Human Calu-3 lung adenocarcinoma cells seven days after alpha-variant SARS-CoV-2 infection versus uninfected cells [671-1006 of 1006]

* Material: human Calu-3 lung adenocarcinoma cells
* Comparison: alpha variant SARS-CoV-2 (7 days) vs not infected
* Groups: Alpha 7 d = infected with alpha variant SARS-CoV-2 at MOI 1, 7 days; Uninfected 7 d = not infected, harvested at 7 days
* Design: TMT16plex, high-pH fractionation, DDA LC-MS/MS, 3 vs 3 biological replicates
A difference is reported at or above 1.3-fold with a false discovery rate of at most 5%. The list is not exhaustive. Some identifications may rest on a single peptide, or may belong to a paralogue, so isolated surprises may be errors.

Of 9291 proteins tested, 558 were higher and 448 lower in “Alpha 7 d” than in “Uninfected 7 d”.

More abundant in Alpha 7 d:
Vasorin (VASN): 1.4×, 3/3 agree, q=0.0006; PR domain-containing protein 11 (PRDM11): 1.4×, 3/3 agree, q=0.02; Pachytene checkpoint protein 2 homolog (TRIP13): 1.4×, 3/3 agree, q=0.004; Tuftelin (TUFT1): 1.4×, 3/3 agree, q=0.0003; MARVEL domain-containing protein 3 (MARVELD3): 1.4×, 3/3 agree, q=0.001; Insulin-induced gene 2 protein (INSIG2): 1.4×, 3/3 agree, q=0.03; Oncostatin-M-specific receptor subunit beta (OSMR): 1.4×, 3/3 agree, q=0.003; Cap-specific mRNA (nucleoside-2'-O-)-methyltransferase 1 (CMTR1): 1.4×, 3/3 agree, q=0.0003; UDP-glucuronosyltransferase 1A1 (UGT1A1): 1.4×, 3/3 agree, q=0.003; Transmembrane protein 186 (TMEM186): 1.4×, 3/3 agree, q=0.004; Frizzled-3 (FZD3): 1.4×, 3/3 agree, q=0.008; HLA class I histocompatibility antigen, alpha chain E (HLA-E): 1.4×, 3/3 agree, q=0.001; BOS complex subunit TMEM147 (TMEM147): 1.4×, 3/3 agree, q=0.03; Tapasin-related protein (TAPBPL): 1.4×, 3/3 agree, q=0.002; DnaJ homolog subfamily B member 4 (DNAJB4): 1.4×, 3/3 agree, q=0.005; Protein spire homolog 1 (SPIRE1): 1.4×, 3/3 agree, q=0.001; Glia-derived nexin (SERPINE2): 1.4×, 3/3 agree, q=0.0003; E3 ubiquitin-protein ligase RNF149 (RNF149): 1.4×, 3/3 agree, q=0.0003; Mitochondrial adenyl nucleotide antiporter SLC25A25 (SLC25A25): 1.4×, 3/3 agree, q=0.001; Dual specificity protein phosphatase 10 (DUSP10): 1.4×, 3/3 agree, q=0.0003; Adhesion G protein-coupled receptor E5 (ADGRE5): 1.4×, 3/3 agree, q=0.0004; Neuropilin-1 (NRP1): 1.4×, 3/3 agree, q=0.0003.
Guanine nucleotide-binding protein-like 3 (GNL3): 1.4×, 3/3 agree, q=0.0003; NFX1-type zinc finger-containing protein 1 (ZNFX1): 1.4×, 3/3 agree, q=0.0006; Alkaline phosphatase, placental type (ALPP): 1.4×, 3/3 agree, q=0.004; Protein Wnt-7b (WNT7B): 1.4×, 3/3 agree, q=0.004; Dual specificity protein kinase CLK1 (CLK1): 1.4×, 3/3 agree, q=0.0009; Rho GTPase-activating protein 23 (ARHGAP23): 1.4×, 3/3 agree, q=0.0003; Endoplasmic reticulum protein SC65 (P3H4): 1.4×, 3/3 agree, q=0.005; Collectrin (CLTRN): 1.4×, 3/3 agree, q=0.008; Nucleolar pre-ribosomal-associated protein 1 (URB1): 1.4×, 3/3 agree, q=0.001; Major facilitator superfamily domain-containing protein 9 (MFSD9): 1.4×, 3/3 agree, q=0.005; RanBP-type and C3HC4-type zinc finger-containing protein 1 (RBCK1): 1.4×, 3/3 agree, q=0.0009; Tetraspanin-14 (TSPAN14): 1.4×, 3/3 agree, q=0.02; Nuclear envelope integral membrane protein 1 (NEMP1): 1.4×, 3/3 agree, q=0.001; NADH dehydrogenase [ubiquinone] 1 alpha subcomplex assembly factor 3 (NDUFAF3): 1.4×, 3/3 agree, q=0.005; Zinc finger protein 212 (ZNF212): 1.4×, 3/3 agree, q=0.04; Transcription factor IIIB 50 kDa subunit (BRF2): 1.4×, 3/3 agree, q=0.004; Choline transporter-like protein 2 (SLC44A2): 1.4×, 3/3 agree, q=0.007; Ubiquitin-conjugating enzyme E2 S (UBE2S): 1.4×, 3/3 agree, q=0.0004; Serine/threonine-protein kinase/endoribonuclease IRE1 (ERN1): 1.4×, 3/3 agree, q=0.007; Exportin-5 (XPO5): 1.4×, 3/3 agree, q=0.0007; LIM and calponin homology domains-containing protein 1 (LIMCH1): 1.4×, 3/3 agree, q=0.0007; Protein WWC2 (WWC2): 1.4×, 3/3 agree, q=0.0003.
Small ribosomal subunit protein bS1m (MRPS28): 1.4×, 3/3 agree, q=0.007; Complement factor H (CFH): 1.4×, 3/3 agree, q=0.006; 5'-AMP-activated protein kinase subunit gamma-2 (PRKAG2): 1.4×, 3/3 agree, q=0.005; U6 snRNA phosphodiesterase 1 (USB1): 1.4×, 3/3 agree, q=0.004; Insulin-like growth factor-binding protein 7 (IGFBP7): 1.4×, 3/3 agree, q=0.0006; Sequestosome-1 (SQSTM1): 1.4×, 3/3 agree, q=0.0004; Serine/threonine-protein kinase D2 (PRKD2): 1.4×, 3/3 agree, q=0.003; CTP synthase 1 (CTPS1): 1.4×, 3/3 agree, q=0.0004; V-type immunoglobulin domain-containing suppressor of T-cell activation (VSIR): 1.4×, 3/3 agree, q=0.003; Protein SAAL1 (SAAL1): 1.4×, 3/3 agree, q=0.0009; Apolipoprotein D (APOD): 1.4×, 3/3 agree, q=0.02; Ribosome assembly protein METTL17, mitochondrial (METTL17): 1.4×, 3/3 agree, q=0.0005; Protein FAM234A (FAM234A): 1.4×, 3/3 agree, q=0.005; 2',3'-cyclic-nucleotide 3'-phosphodiesterase (CNP): 1.4×, 3/3 agree, q=0.0006; Integral membrane protein GPR180 (GPR180): 1.4×, 3/3 agree, q=0.005; IQ domain-containing protein E (IQCE): 1.4×, 3/3 agree, q=0.002; Procollagen-lysine,2-oxoglutarate 5-dioxygenase 1 (PLOD1): 1.4×, 3/3 agree, q=0.0005; Endoplasmic reticulum aminopeptidase 1 (ERAP1): 1.4×, 3/3 agree, q=0.001; ATP-dependent RNA helicase DDX24 (DDX24): 1.4×, 3/3 agree, q=0.0005; Zinc finger protein 674 (ZNF674): 1.4×, 3/3 agree, q=0.001; Translocating chain-associated membrane protein 1 (TRAM1): 1.4×, 3/3 agree, q=0.0009; RRP15-like protein (RRP15): 1.4×, 3/3 agree, q=0.0009.
Protein C-ets-2 (ETS2): 1.4×, 3/3 agree, q=0.05; 60S ribosome subunit biogenesis protein NIP7 homolog (NIP7): 1.4×, 3/3 agree, q=0.009; CD151 antigen (CD151): 1.4×, 3/3 agree, q=0.03; Mitochondrial import receptor subunit TOM40B (TOMM40L): 1.4×, 3/3 agree, q=0.004; Prostaglandin F2 receptor negative regulator (PTGFRN): 1.4×, 3/3 agree, q=0.0007; FYVE, RhoGEF and PH domain-containing protein 3 (FGD3): 1.4×, 3/3 agree, q=0.002; 5'-nucleotidase (NT5E): 1.4×, 3/3 agree, q=0.0004; Surfeit locus protein 6 (SURF6): 1.4×, 3/3 agree, q=0.0004; Cytoskeleton-associated protein 4 (CKAP4): 1.4×, 3/3 agree, q=0.0009; Actin filament-associated protein 1-like 1 (AFAP1L1): 1.4×, 3/3 agree, q=0.01; Nicotinamide phosphoribosyltransferase (NAMPT): 1.4×, 3/3 agree, q=0.0004; Mucin-1 (MUC1): 1.4×, 3/3 agree, q=0.0007; Wolframin (WFS1): 1.4×, 3/3 agree, q=0.0003; Proteasome assembly chaperone 3 (PSMG3): 1.4×, 3/3 agree, q=0.005; Succinate dehydrogenase cytochrome b560 subunit, mitochondrial (SDHC): 1.4×, 3/3 agree, q=0.03; Cilia- and flagella-associated protein 20 (CFAP20): 1.4×, 3/3 agree, q=0.03; Volume-regulated anion channel subunit LRRC8D (LRRC8D): 1.4×, 3/3 agree, q=0.002; MAPK-interacting and spindle-stabilizing protein-like (MAPK1IP1L): 1.4×, 3/3 agree, q=0.03; Bifunctional methylenetetrahydrofolate dehydrogenase/cyclohydrolase, mitochondrial (MTHFD2): 1.4×, 3/3 agree, q=0.0004; Protein PAT1 homolog 1 (PATL1): 1.4×, 3/3 agree, q=0.0004; E3 ubiquitin-protein ligase RAD18 (RAD18): 1.4×, 3/3 agree, q=0.001; rRNA methyltransferase 1, mitochondrial (MRM1): 1.4×, 3/3 agree, q=0.001.
Volume-regulated anion channel subunit LRRC8E (LRRC8E): 1.4×, 3/3 agree, q=0.0004; Protein SREK1IP1 (SREK1IP1): 1.4×, 3/3 agree, q=0.05; DnaJ homolog subfamily C member 1 (DNAJC1): 1.4×, 3/3 agree, q=0.0004; Denticleless protein homolog (DTL): 1.4×, 3/3 agree, q=0.0004; Transmembrane anterior posterior transformation protein 1 homolog (TAPT1): 1.4×, 3/3 agree, q=0.004; Rho-related GTP-binding protein RhoF (RHOF): 1.4×, 3/3 agree, q=0.0004; Ribosome biogenesis protein NSA2 homolog (NSA2): 1.4×, 3/3 agree, q=0.006; Double-stranded RNA-specific adenosine deaminase (ADAR): 1.4×, 3/3 agree, q=0.0005; Geminin (GMNN): 1.4×, 3/3 agree, q=0.001; Integrin alpha-5 (ITGA5): 1.4×, 3/3 agree, q=0.0005; Diacylglycerol kinase eta (DGKH): 1.4×, 3/3 agree, q=0.002; NADH-ubiquinone oxidoreductase chain 5 (MT-ND5): 1.4×, 3/3 agree, q=0.008; Ribonuclease P protein subunit p25-like protein (RPP25L): 1.4×, 3/3 agree, q=0.01; Proteinase-activated receptor 2 (F2RL1): 1.4×, 3/3 agree, q=0.02; BSD domain-containing protein 1 (BSDC1): 1.4×, 3/3 agree, q=0.0006; 2-(3-amino-3-carboxypropyl)histidine synthase subunit 2 (DPH2): 1.4×, 3/3 agree, q=0.0004; EH domain-containing protein 4 (EHD4): 1.4×, 3/3 agree, q=0.0004; Cytospin-B (SPECC1): 1.4×, 3/3 agree, q=0.0008; BAG family molecular chaperone regulator 3 (BAG3): 1.3×, 3/3 agree, q=0.0004; Hexosaminidase D (HEXD): 1.3×, 3/3 agree, q=0.001; E3 ubiquitin-protein ligase RNF166 (RNF166): 1.3×, 3/3 agree, q=0.001; Probable RNA-binding protein 23 (RBM23): 1.3×, 3/3 agree, q=0.0004.
Integrator complex subunit 15 (INTS15): 1.3×, 3/3 agree, q=0.03; Kelch domain-containing protein 7B (KLHDC7B): 1.3×, 3/3 agree, q=0.005; Myeloid-derived growth factor (MYDGF): 1.3×, 3/3 agree, q=0.002; Importin-7 (IPO7): 1.3×, 3/3 agree, q=0.009; Ergosterol biosynthetic protein 28 homolog (ERG28): 1.3×, 3/3 agree, q=0.01; Something about silencing protein 10 (UTP3): 1.3×, 3/3 agree, q=0.0008; Tumor necrosis factor receptor superfamily member 10B (TNFRSF10B): 1.3×, 3/3 agree, q=0.0004; SLIT-ROBO Rho GTPase-activating protein 1 (SRGAP1): 1.3×, 3/3 agree, q=0.001; CMP-N-acetylneuraminate-beta-galactosamide-alpha-2,3-sialyltransferase 1 (ST3GAL1): 1.3×, 3/3 agree, q=0.004; Cadherin-3 (CDH3): 1.3×, 3/3 agree, q=0.001; Osteopetrosis-associated transmembrane protein 1 (OSTM1): 1.3×, 3/3 agree, q=0.0007; Calmegin (CLGN): 1.3×, 3/3 agree, q=0.0005; Cysteine-rich hydrophobic domain-containing protein 2 (CHIC2): 1.3×, 3/3 agree, q=0.0005; Semaphorin-4D (SEMA4D): 1.3×, 3/3 agree, q=0.0006; Sterol regulatory element-binding protein cleavage-activating protein (SCAP): 1.3×, 3/3 agree, q=0.002; Torsin-1B (TOR1B): 1.3×, 3/3 agree, q=0.0005; Myc proto-oncogene protein (MYC): 1.3×, 3/3 agree, q=0.003; Transmembrane protein 201 (TMEM201): 1.3×, 3/3 agree, q=0.001; Syntaxin-binding protein 5 (STXBP5): 1.3×, 3/3 agree, q=0.0006; Cyclic AMP-dependent transcription factor ATF-4 (ATF4): 1.3×, 3/3 agree, q=0.01; ETS-related transcription factor Elf-3 (ELF3): 1.3×, 3/3 agree, q=0.0006; DnaJ homolog subfamily A member 4 (DNAJA4): 1.3×, 3/3 agree, q=0.0005.
Adhesion G-protein coupled receptor G1 (ADGRG1): 1.3×, 3/3 agree, q=0.002; Protein kish-A (TMEM167A): 1.3×, 3/3 agree, q=0.02; ER degradation-enhancing alpha-mannosidase-like protein 1 (EDEM1): 1.3×, 3/3 agree, q=0.01; Extracellular sulfatase Sulf-2 (SULF2): 1.3×, 3/3 agree, q=0.0005; Mesoderm-specific transcript homolog protein (MEST): 1.3×, 3/3 agree, q=0.05; tRNA-splicing endonuclease subunit Sen15 (TSEN15): 1.3×, 3/3 agree, q=0.007; Protein HEXIM2 (HEXIM2): 1.3×, 3/3 agree, q=0.03; Mixed lineage kinase domain-like protein (MLKL): 1.3×, 3/3 agree, q=0.0004; Arginase-2, mitochondrial (ARG2): 1.3×, 3/3 agree, q=0.0005; Immunoglobulin superfamily member 8 (IGSF8): 1.3×, 3/3 agree, q=0.0006; Lymphokine-activated killer T-cell-originated protein kinase (PBK): 1.3×, 3/3 agree, q=0.0008; PRKC apoptosis WT1 regulator protein (PAWR): 1.3×, 3/3 agree, q=0.0004; Bcl-2-like protein 11 (BCL2L11): 1.3×, 3/3 agree, q=0.006; Nuclear factor 1 C-type (NFIC): 1.3×, 3/3 agree, q=0.0005; Transmembrane protein 203 (TMEM203): 1.3×, 3/3 agree, q=0.04; Peptidyl-prolyl cis-trans isomerase FKBP11 (FKBP11): 1.3×, 3/3 agree, q=0.01; Telomere length regulation protein TEL2 homolog (TELO2): 1.3×, 3/3 agree, q=0.006; Protein adenylyltransferase FICD (FICD): 1.3×, 3/3 agree, q=0.004; Voltage-dependent calcium channel gamma-6 subunit (CACNG6): 1.3×, 3/3 agree, q=0.0007; Pleckstrin homology-like domain family B member 2 (PHLDB2): 1.3×, 3/3 agree, q=0.0008; Glucoside xylosyltransferase 1 (GXYLT1): 1.3×, 3/3 agree, q=0.008; SUN domain-containing ossification factor (SUCO): 1.3×, 3/3 agree, q=0.0005.
Proteasome subunit beta type-8 (PSMB8): 1.3×, 3/3 agree, q=0.0007; UPF0690 protein C1orf52 (C1orf52): 1.3×, 3/3 agree, q=0.002; Mucosa-associated lymphoid tissue lymphoma translocation protein 1 (MALT1): 1.3×, 3/3 agree, q=0.0007; POC1 centriolar protein homolog A (POC1A): 1.3×, 3/3 agree, q=0.01; Zinc transporter ZIP13 (SLC39A13): 1.3×, 3/3 agree, q=0.04; Kinetochore-associated protein 1 (KNTC1): 1.3×, 3/3 agree, q=0.004; Zinc finger protein 277 (ZNF277): 1.3×, 3/3 agree, q=0.003; Cytosolic acyl coenzyme A thioester hydrolase (ACOT7): 1.3×, 3/3 agree, q=0.0009; Proprotein convertase subtilisin/kexin type 5 (PCSK5): 1.3×, 3/3 agree, q=0.02; OTU domain-containing protein 5 (OTUD5): 1.3×, 3/3 agree, q=0.0009; Equilibrative nucleoside transporter 1 (SLC29A1): 1.3×, 3/3 agree, q=0.01; Prickle planar cell polarity protein 3 (PRICKLE3): 1.3×, 3/3 agree, q=0.0005; Testis-specific Y-encoded-like protein 2 (TSPYL2): 1.3×, 3/3 agree, q=0.0007; Schlafen family member 5 (SLFN5): 1.3×, 3/3 agree, q=0.0005; Peptidyl-prolyl cis-trans isomerase FKBP14 (FKBP14): 1.3×, 3/3 agree, q=0.001; Collagen alpha-1(VIII) chain (COL8A1): 1.3×, 3/3 agree, q=0.001; Palmitoyltransferase ZDHHC18 (ZDHHC18): 1.3×, 3/3 agree, q=0.02; Solute carrier organic anion transporter family member 3A1 (SLCO3A1): 1.3×, 3/3 agree, q=0.003; Multidrug resistance-associated protein 1 (ABCC1): 1.3×, 3/3 agree, q=0.005; Polypeptide N-acetylgalactosaminyltransferase 18 (GALNT18): 1.3×, 3/3 agree, q=0.02; Pigment epithelium-derived factor (SERPINF1): 1.3×, 3/3 agree, q=0.002; BTB/POZ domain-containing protein KCTD6 (KCTD6): 1.3×, 3/3 agree, q=0.008.
Inactive tyrosine-protein kinase 7 (PTK7): 1.3×, 3/3 agree, q=0.0006; DNA oxidative demethylase ALKBH2 (ALKBH2): 1.3×, 3/3 agree, q=0.02; tRNA dimethylallyltransferase (TRIT1): 1.3×, 3/3 agree, q=0.0006; Sodium-dependent multivitamin transporter (SLC5A6): 1.3×, 3/3 agree, q=0.002; Putative lipid scramblase CLPTM1 (CLPTM1): 1.3×, 3/3 agree, q=0.001; Integrin alpha-2 (ITGA2): 1.3×, 3/3 agree, q=0.002; Vitamin K epoxide reductase complex subunit 1-like protein 1 (VKORC1L1): 1.3×, 3/3 agree, q=0.01; ATP-binding cassette sub-family D member 1 (ABCD1): 1.3×, 3/3 agree, q=0.001; Nephronectin (NPNT): 1.3×, 3/3 agree, q=0.002; Selenoprotein K (SELENOK): 1.3×, 3/3 agree, q=0.002; Phosphatidate phosphatase LPIN2 (LPIN2): 1.3×, 3/3 agree, q=0.005; Normal mucosa of esophagus-specific gene 1 protein (NMES1): 1.3×, 3/3 agree, q=0.02; Apoptosis facilitator Bcl-2-like protein 14 (BCL2L14): 1.3×, 3/3 agree, q=0.002; Lipopolysaccharide-induced tumor necrosis factor-alpha factor (LITAF): 1.3×, 3/3 agree, q=0.03; KH domain-containing RNA-binding protein QKI (QKI): 1.3×, 3/3 agree, q=0.0006; NADH dehydrogenase [ubiquinone] 1 alpha subcomplex subunit 11 (NDUFA11): 1.3×, 3/3 agree, q=0.05; Beta-1,4-glucuronyltransferase 1 (B4GAT1): 1.3×, 3/3 agree, q=0.002; Semaphorin-3E (SEMA3E): 1.3×, 3/3 agree, q=0.01; Glucose-fructose oxidoreductase domain-containing protein 1 (GFOD1): 1.3×, 3/3 agree, q=0.001; Carbohydrate sulfotransferase 3 (CHST3): 1.3×, 3/3 agree, q=0.002; Uridine phosphorylase 1 (UPP1): 1.3×, 3/3 agree, q=0.005; Membrane-bound glycerophospholipid O-acyltransferase 1 (MBOAT1): 1.3×, 3/3 agree, q=0.007.
Alanine aminotransferase 2 (GPT2): 1.3×, 3/3 agree, q=0.0006; Cytoplasmic 60S subunit biogenesis factor ZNF622 (ZNF622): 1.3×, 3/3 agree, q=0.004; Protein GUCD1 (GUCD1): 1.3×, 3/3 agree, q=0.01; Ribosome production factor 1 (RPF1): 1.3×, 3/3 agree, q=0.002; BTB/POZ domain-containing protein KCTD5 (KCTD5): 1.3×, 3/3 agree, q=0.0006; Ribosome biogenesis protein WDR12 (WDR12): 1.3×, 3/3 agree, q=0.0009; DnaJ homolog subfamily B member 12 (DNAJB12): 1.3×, 3/3 agree, q=0.001; Activin receptor type-1 (ACVR1): 1.3×, 3/3 agree, q=0.003; DNA-directed RNA polymerase III subunit RPC7 (POLR3G): 1.3×, 3/3 agree, q=0.0007; UDP-N-acetylglucosamine--dolichyl-phosphate N-acetylglucosaminephosphotransferase (DPAGT1): 1.3×, 3/3 agree, q=0.04; E3 ubiquitin-protein ligase TRIM23 (TRIM23): 1.3×, 3/3 agree, q=0.04; ORM1-like protein 3 (ORMDL3): 1.3×, 3/3 agree, q=0.009; Cdc42 effector protein 1 (CDC42EP1): 1.3×, 3/3 agree, q=0.01; Inhibitor of Bruton tyrosine kinase (IBTK): 1.3×, 3/3 agree, q=0.001; SH2 domain-containing protein 4B (SH2D4B): 1.3×, 3/3 agree, q=0.02; E3 ubiquitin-protein ligase TRIM15 (TRIM15): 1.3×, 3/3 agree, q=0.0007; Prolyl 3-hydroxylase OGFOD1 (OGFOD1): 1.3×, 3/3 agree, q=0.0007; Coiled-coil domain-containing protein 71L (CCDC71L): 1.3×, 3/3 agree, q=0.007; Polyadenylate-binding protein 1-like (PABPC1L): 1.3×, 3/3 agree, q=0.009; RING finger and SPRY domain-containing protein 1 (RSPRY1): 1.3×, 3/3 agree, q=0.004; TBC1 domain family member 1 (TBC1D1): 1.3×, 3/3 agree, q=0.002; Cadherin-6 (CDH6): 1.3×, 3/3 agree, q=0.001.
Homologous-pairing protein 2 homolog (PSMC3IP): 1.3×, 3/3 agree, q=0.009; Transmembrane protein 231 (TMEM231): 1.3×, 3/3 agree, q=0.007; Lysophospholipid acyltransferase 5 (LPCAT3): 1.3×, 3/3 agree, q=0.02.

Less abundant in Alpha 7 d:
Ras-related protein Rab-4A (RAB4A): 1.4×, 3/3 agree, q=0.001; Aldehyde dehydrogenase, mitochondrial (ALDH2): 1.3×, 3/3 agree, q=0.0005; Rho guanine nucleotide exchange factor 12 (ARHGEF12): 1.3×, 3/3 agree, q=0.0004; MARCKS-related protein (MARCKSL1): 1.3×, 3/3 agree, q=0.003; Kinesin light chain 4 (KLC4): 1.3×, 3/3 agree, q=0.002; Cystatin-B (CSTB): 1.3×, 3/3 agree, q=0.001; Kinesin-like protein KIF20A (KIF20A): 1.3×, 3/3 agree, q=0.0004; Capping protein-inhibiting regulator of actin dynamics (CRACD): 1.3×, 3/3 agree, q=0.001; Protein phosphatase 1 regulatory subunit 14B (PPP1R14B): 1.3×, 3/3 agree, q=0.007; Phosphomannomutase 1 (PMM1): 1.3×, 3/3 agree, q=0.001; BBSome complex member BBS5 (BBS5): 1.3×, 3/3 agree, q=0.002; Ras-related protein Rab-27B (RAB27B): 1.3×, 3/3 agree, q=0.0009; Ribosomal protein eS27-like (RPS27L): 1.3×, 3/3 agree, q=0.001; FUN14 domain-containing protein 1 (FUNDC1): 1.3×, 3/3 agree, q=0.04; Maspardin (SPG21): 1.3×, 3/3 agree, q=0.005; Ragulator complex protein LAMTOR2 (LAMTOR2): 1.3×, 3/3 agree, q=0.04; Unconventional myosin-Va (MYO5A): 1.3×, 3/3 agree, q=0.0007; Leucine zipper putative tumor suppressor 2 (LZTS2): 1.3×, 3/3 agree, q=0.04; Maestro heat-like repeat-containing protein family member 1 (MROH1): 1.3×, 3/3 agree, q=0.0004; Lanosterol synthase (LSS): 1.3×, 3/3 agree, q=0.0007; Beta-1,3-galactosyltransferase 4 (B3GALT4): 1.3×, 3/3 agree, q=0.0006; Ankyrin-2 (ANK2): 1.3×, 3/3 agree, q=0.0005; Mitochondrial fission 1 protein (FIS1): 1.3×, 3/3 agree, q=0.01; Vasodilator-stimulated phosphoprotein (VASP): 1.3×, 3/3 agree, q=0.005; Egl nine homolog 1 (EGLN1): 1.3×, 3/3 agree, q=0.005; Sterol carrier protein 2 (SCP2): 1.3×, 3/3 agree, q=0.0008; Palmitoyl-protein thioesterase 1 (PPT1): 1.3×, 3/3 agree, q=0.001; BBSome complex member BBS2 (BBS2): 1.3×, 3/3 agree, q=0.0005; t-SNARE domain-containing protein 1 (TSNARE1): 1.3×, 3/3 agree, q=0.006; Abasic site processing protein HMCES (HMCES): 1.3×, 3/3 agree, q=0.0007.
1-phosphatidylinositol 4,5-bisphosphate phosphodiesterase delta-1 (PLCD1): 1.3×, 3/3 agree, q=0.001; Magnesium-dependent phosphatase 1 (MDP1): 1.3×, 3/3 agree, q=0.01; Alpha-N-acetylgalactosaminidase (NAGA): 1.3×, 3/3 agree, q=0.0005; CD109 antigen (CD109): 1.3×, 3/3 agree, q=0.003; N-acyl-phosphatidylethanolamine-hydrolyzing phospholipase D (NAPEPLD): 1.3×, 3/3 agree, q=0.0009; Mitogen-activated protein kinase 6 (MAPK6): 1.3×, 3/3 agree, q=0.02; Major vault protein (MVP): 1.3×, 3/3 agree, q=0.0007; Gasdermin-E (GSDME): 1.3×, 3/3 agree, q=0.0005; Lathosterol oxidase (SC5D): 1.3×, 3/3 agree, q=0.009; DEP domain-containing protein 1B (DEPDC1B): 1.3×, 3/3 agree, q=0.001; Plasma serine protease inhibitor (SERPINA5): 1.3×, 3/3 agree, q=0.01; RNA-binding protein Musashi homolog 2 (MSI2): 1.3×, 3/3 agree, q=0.0005; Zinc finger BED domain-containing protein 6 (ZBED6): 1.3×, 3/3 agree, q=0.0006; Myotubularin-related protein 13 (SBF2): 1.3×, 3/3 agree, q=0.002; Beta-hexosaminidase subunit alpha (HEXA): 1.3×, 3/3 agree, q=0.0005; V-type proton ATPase 116 kDa subunit a 1 (ATP6V0A1): 1.3×, 3/3 agree, q=0.0005; PRA1 family protein 3 (ARL6IP5): 1.3×, 3/3 agree, q=0.0008; TBC domain-containing protein kinase-like protein (TBCK): 1.3×, 3/3 agree, q=0.001; Myosin regulatory light chain 12A (MYL12A): 1.3×, 3/3 agree, q=0.01; Amine oxidase [flavin-containing] B (MAOB): 1.3×, 3/3 agree, q=0.0008; High mobility group nucleosome-binding domain-containing protein 3 (HMGN3): 1.3×, 3/3 agree, q=0.01; Cysteine-rich protein 2 (CRIP2): 1.3×, 3/3 agree, q=0.0006; Protein OSCP1 (OSCP1): 1.3×, 3/3 agree, q=0.003; Gamma-aminobutyric acid receptor-associated protein-like 1 (GABARAPL1): 1.3×, 3/3 agree, q=0.04; Homer protein homolog 2 (HOMER2): 1.3×, 3/3 agree, q=0.0006; Coiled-coil-helix-coiled-coil-helix domain-containing protein 2 (CHCHD2): 1.3×, 3/3 agree, q=0.02; Ribosome quality control complex subunit TCF25 (TCF25): 1.3×, 3/3 agree, q=0.0008; Alpha-parvin (PARVA): 1.3×, 3/3 agree, q=0.001; Ragulator complex protein LAMTOR4 (LAMTOR4): 1.3×, 3/3 agree, q=0.01; Sortilin (SORT1): 1.3×, 3/3 agree, q=0.005.
SLC2A4 regulator (SLC2A4RG): 1.3×, 3/3 agree, q=0.0009; Electrogenic sodium bicarbonate cotransporter 1 (SLC4A4): 1.3×, 3/3 agree, q=0.001; Integrin beta-6 (ITGB6): 1.3×, 3/3 agree, q=0.0009; Transmembrane and coiled-coil domain-containing protein 3 (TMCO3): 1.3×, 3/3 agree, q=0.0009; Cold-inducible RNA-binding protein (CIRBP): 1.3×, 3/3 agree, q=0.0007; Formin-like protein 3 (FMNL3): 1.3×, 3/3 agree, q=0.001; Synaptotagmin-13 (SYT13): 1.3×, 3/3 agree, q=0.01; Ral guanine nucleotide dissociation stimulator-like 2 (RGL2): 1.3×, 3/3 agree, q=0.001; Proline and serine-rich protein 1 (PROSER1): 1.3×, 3/3 agree, q=0.003; Nephrocystin-1 (NPHP1): 1.3×, 3/3 agree, q=0.002; Regulator of microtubule dynamics protein 2 (RMDN2): 1.3×, 3/3 agree, q=0.001; Cdc42 effector protein 5 (CDC42EP5): 1.3×, 3/3 agree, q=0.004; Biogenesis of lysosome-related organelles complex 1 subunit 1 (BLOC1S1): 1.3×, 3/3 agree, q=0.003; Heat shock factor-binding protein 1 (HSBP1): 1.3×, 3/3 agree, q=0.03; Tripeptidyl-peptidase 1 (TPP1): 1.3×, 3/3 agree, q=0.001; Amyloid beta precursor like protein 2 (APLP2): 1.3×, 3/3 agree, q=0.0006; Copine-4 (CPNE4): 1.3×, 3/3 agree, q=0.002; CRACD-like protein (CRACDL): 1.3×, 3/3 agree, q=0.001; PDZK1-interacting protein 1 (PDZK1IP1): 1.3×, 3/3 agree, q=0.002; Bridge-like lipid transfer protein family member 1 (BLTP1): 1.3×, 3/3 agree, q=0.0005; NEDD4 family-interacting protein 1 (NDFIP1): 1.3×, 3/3 agree, q=0.0009; Zinc finger protein 512 (ZNF512): 1.3×, 3/3 agree, q=0.0006; Fizzy-related protein homolog (FZR1): 1.3×, 3/3 agree, q=0.03; Fructose-bisphosphate aldolase C (ALDOC): 1.3×, 3/3 agree, q=0.0006; Kallistatin (SERPINA4): 1.3×, 3/3 agree, q=0.006; GDP-mannose 4,6 dehydratase (GMDS): 1.3×, 3/3 agree, q=0.0006; Parathymosin (PTMS): 1.3×, 3/3 agree, q=0.003; BBSome complex member BBS4 (BBS4): 1.3×, 3/3 agree, q=0.001; Phosphoglycerate kinase 2 (PGK2): 1.3×, 3/3 agree, q=0.0006; Tissue alpha-L-fucosidase (FUCA1): 1.3×, 3/3 agree, q=0.005.
Rhomboid-related protein 4 (RHBDD1): 1.3×, 3/3 agree, q=0.003; Protein FAM117B (FAM117B): 1.3×, 3/3 agree, q=0.003; Transmembrane protein 192 (TMEM192): 1.3×, 3/3 agree, q=0.002; Golgi membrane protein 1 (GOLM1): 1.3×, 3/3 agree, q=0.002; Centrosomal protein of 70 kDa (CEP70): 1.3×, 3/3 agree, q=0.001; Syntaxin-binding protein 5-like (STXBP5L): 1.3×, 3/3 agree, q=0.005; Large ribosomal subunit protein bL35m (MRPL35): 1.3×, 3/3 agree, q=0.005; B-cell linker protein (BLNK): 1.3×, 3/3 agree, q=0.02; F-box/LRR-repeat protein 2 (FBXL2): 1.3×, 3/3 agree, q=0.004; Shootin-1 (SHTN1): 1.3×, 3/3 agree, q=0.001; Sorting nexin-5 (SNX5): 1.3×, 3/3 agree, q=0.0006; Protein BCAP (ODF2L): 1.3×, 3/3 agree, q=0.001; E3 ubiquitin-protein ligase RNF10 (RNF10): 1.3×, 3/3 agree, q=0.001; Brefeldin A-inhibited guanine nucleotide-exchange protein 3 (ARFGEF3): 1.3×, 3/3 agree, q=0.0007; Protein tyrosine phosphatase domain-containing protein 1 (PTPDC1): 1.3×, 3/3 agree, q=0.004; Single-stranded DNA-binding protein 3 (SSBP3): 1.3×, 3/3 agree, q=0.02; Serine/arginine-rich splicing factor 12 (SRSF12): 1.3×, 3/3 agree, q=0.01; N-acetyltransferase ESCO1 (ESCO1): 1.3×, 3/3 agree, q=0.002; High affinity immunoglobulin alpha and immunoglobulin mu Fc receptor (FCAMR): 1.3×, 3/3 agree, q=0.01; Phosphoglycerate kinase 1 (PGK1): 1.3×, 3/3 agree, q=0.0006; Protein sidekick-1 (SDK1): 1.3×, 3/3 agree, q=0.0006; Prolyl endopeptidase-like (PREPL): 1.3×, 3/3 agree, q=0.004; Collagen alpha-1(VI) chain (COL6A1): 1.3×, 3/3 agree, q=0.0007.